## 17,18-DiHETE

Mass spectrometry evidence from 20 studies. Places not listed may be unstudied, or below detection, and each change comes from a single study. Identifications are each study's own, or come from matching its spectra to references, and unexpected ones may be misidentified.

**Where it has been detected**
blood plasma (Homo sapiens) [6 studies]
blood serum (Mus musculus) [3 studies]
blood plasma (Mus musculus) [2 studies]
corpus luteum (Bos taurus) [1 study]
umbilical cord blood plasma (Homo sapiens) [1 study]
feces (Homo sapiens) [1 study]
blood serum (Homo sapiens) [1 study]
left lung (Macaca mulatta) [1 study]
right lung (Macaca mulatta) [1 study]
trachea (Macaca mulatta) [1 study]
heart (Mus musculus) [1 study]
adipose tissue (Mus musculus) [1 study]
lung (Mus musculus) [1 study]
liver (Mus musculus) [1 study]
colon (Mus musculus) [1 study]
blood plasma (Ovis aries) [1 study]
adipose tissue (Ovis aries) [1 study]

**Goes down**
venous plasma of non-pregnant adult sheep; chronic hypoxia vs normoxia: 9.4x (n=5)
arterial plasma of fetal sheep; chronic hypoxia vs normoxia: 2.9x (n=4)
blood plasma of male C57BL/6N mice fed for 24 weeks; coconut oil high-fat diet vs chow diet: 4.1x (n=4)
colon of female Pla2g10+/+ mice; high-fat diet vs low-fat diet, in wild type: 5.1x (n=8)